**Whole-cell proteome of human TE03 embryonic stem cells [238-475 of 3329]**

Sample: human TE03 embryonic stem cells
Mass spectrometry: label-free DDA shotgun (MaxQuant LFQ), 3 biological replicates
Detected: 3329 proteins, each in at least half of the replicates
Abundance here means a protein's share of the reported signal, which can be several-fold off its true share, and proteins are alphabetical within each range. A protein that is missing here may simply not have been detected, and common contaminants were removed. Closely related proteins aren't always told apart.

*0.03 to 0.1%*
ACO2 [Q99798]
ACTR3 [P61158]
ADH5 [P11766]
AKR1A1 [P14550]
AKR1B1 [P15121]
ALYREF [Q86V81]
ANP32A [P39687]
ANXA6 [P08133]
AP2A1 [O95782]
AP2B1 [P63010]
APEX1 [P27695]
ARF1/ARF3 [P84077]
ARHGDIA [P52565]
ATP2A2 [P16615]
ATP5PO [P48047]
ATP6V1A [P38606]
BSG [P35613]
CACYBP [Q9HB71]
CAD [P27708]
CALU [O43852]
CAPZB [B1AK87]
CBS [P35520]
CHD4 [Q14839]
CKAP4 [Q07065]
CLIC4 [Q9Y696]
CNBP [P62633]
CNDP2 [Q96KP4]
COPA [P53621]
COPB1 [P53618]
COPB2 [P35606]
CRABP1 [P29762]
CS [O75390]
CSTB [P04080]
CTNNA1 [P35221]
CTNNB1 [P35222]
CTSC [P53634]
CYB5R3 [P00387]
CYCS [P99999]
DBN1 [Q16643]
DDB1 [Q16531]
DDOST [P39656]
DDX1 [Q92499]
DDX17 [Q92841]
DDX21 [Q9NR30]
DDX3X [O00571]
DHX15 [O43143]
DNMT3B [Q9UBC3]
DYNLL1 [P63167]
ECPAS [Q5VYK3]
EEF1B2 [P24534]
EFTUD2 [Q15029]
EIF2S3/EIF2S3B [P41091]
EIF3A [Q14152]
EIF3B [P55884]
EIF4G1 [Q04637]
ENO2 [P09104]
ERP29 [P30040]
FBL [P22087]
FKBP3 [Q00688]
FLNC [Q14315]
FUBP1 [Q96AE4]
G3BP1 [Q13283]
GARS1 [P41250]
GART [P22102]
GCN1 [Q92616]
GLO1 [Q04760]
GLUD1/GLUD2 [P00367]
GSTO1 [P78417]
GTF2I [P78347]
H2AZ2/H2AZ1 [Q71UI9]
H2BC21/H2BC3/H2BC17/… [Q16778]
HADHA [P40939]
HINT1 [P49773]
HK1 [P19367]
HMGA1 [P17096]
HMGB3 [O15347]
HNRNPA0 [Q13151]
HNRNPAB [Q99729]
HNRNPF [P52597]
HNRNPR [O43390]
HNRNPUL1 [Q9BUJ2]
HSPE1-MOB4 [S4R3N1]
HSPH1 [Q92598]
HUWE1 [Q7Z6Z7]
IARS1 [P41252]
IMMT [Q16891]
IPO7 [O95373]
KHDRBS1 [Q07666]
KPNA2 [P52292]
KRT19 [P08727]
L1TD1 [Q5T7N2]
LARS1 [Q9P2J5]
LGALS1 [P09382]
LMNB2 [Q03252]
LRRC47 [Q8N1G4]
LTA4H [P09960]
MAP1B [P46821]
MAPRE1 [Q15691]
MARS1 [P56192]
MCM2 [P49736]
MCM3 [P25205]
MCM4 [P33991]
MCM5 [P33992]
MCM6 [Q14566]
MCM7 [P33993]
MDN1 [Q9NU22]
MSH2 [P43246]
MSH6 [P52701]
MYH10 [P35580]
MYL6 [P60660]
NAMPT [P43490]
NARS1 [O43776]
NLRP2 [Q9NX02]
NPEPPS [P55786]
NUDC [Q9Y266]
NUDT21 [O43809]
OAT [P04181]
PCNA [P12004]
PDCD6IP [Q8WUM4]
PGM1 [P36871]
PPA1 [Q15181]
PPP1CA [P62136]
PRDX3 [P30048]
PRDX5 [P30044]
PRMT1 [Q99873]
PRPF19 [Q9UMS4]
PRPF8 [Q6P2Q9]
PRPS1 [P60891]
PSMA1 [P25786]
PSMA4 [P25789]
PSMA5 [P28066]
PSMA6 [P60900]
PSMA7 [O14818]
PSMB1 [P20618]
PSMB5 [P28074]
PSMC1 [P62191]
PSMC2 [P35998]
PSMC3 [R4GNH3]
PSMC4 [P43686]
PSMC5 [P62195]
PSMC6 [P62333]
PSMD1 [Q99460]
PSMD11 [O00231]
PSMD13 [Q9UNM6]
PSMD3 [O43242]
PTGES3 [Q15185]
QARS1 [P47897]
RAB1A [P62820]
RAB7A [P51149]
RANBP1 [P43487]
RARS1 [P54136]
RBBP4 [Q09028]
RHOA [P61586]
RPL10 [P27635]
RPL11 [P62913]
RPL13A [P40429]
RPL14 [P50914]
RPL17 [P18621]
RPL18A [Q02543]
RPL19 [P84098]
RPL21 [P46778]
RPL22 [P35268]
RPL23 [P62829]
RPL24 [P83731]
RPL26 [P61254]
RPL27A [P46776]
RPL28 [P46779]
RPL30 [P62888]
RPL31 [P62899]
RPL32 [P62910]
RPL34 [P49207]
RPL35 [P42766]
RPL9 [P32969]
RPLP1 [P05386]
RPN2 [P04844]
RPS14 [P62263]
RPS15A [P62244]
RPS17 [P08708]
RPS25 [P62851]
RPS26/RPS26P11 [P62854]
RPS6 [P62753]
RPS7 [P62081]
RRBP1 [Q9P2E9]
RTCB [Q9Y3I0]
RUVBL1 [Q9Y265]
RUVBL2 [Q9Y230]
SAMHD1 [Q9Y3Z3]
SARS1 [P49591]
SEPTIN2 [Q15019]
SEPTIN7 [Q16181]
SF3A1 [Q15459]
SF3B1 [O75533]
SF3B2 [Q13435]
SF3B3 [Q15393]
SFN [P31947]
SHMT2 [P34897]
SLC25A3 [Q00325]
SLC25A5 [P05141]
SMARCA5 [O60264]
SMS [P52788]
SNRNP200 [O75643]
SNRNP70 [P08621]
SNRPD1 [P62314]
SNRPD2 [P62316]
SNU13 [P55769]
SOD1 [P00441]
SRSF1 [Q07955]
SRSF2 [Q01130]
SRSF3 [P84103]
SRSF7 [Q16629]
SSB [P05455]
STMN1 [P16949]
STRAP [Q9Y3F4]
SUPT16H [Q9Y5B9]
TAGLN [Q01995]
TBCA [O75347]
TCEA1 [P23193]
TOP2A [P11388]
TPM4 [P67936]
TPT1 [P13693]
TUBB8 [Q3ZCM7]
TXNDC5 [Q8NBS9]
U2AF2 [P26368]
UBA2 [Q9UBT2]
UBE2N [P61088]
USO1 [O60763]
USP5 [P45974]
VARS1 [P26640]
VAT1 [Q99536]
VDAC1 [P21796]
WARS1 [P23381]
XPO1 [O14980]
YARS1 [P54577]
YBX1 [P67809]
YWHAB [P31946]
YWHAG [P61981]
YWHAH [Q04917]
YWHAQ [P27348]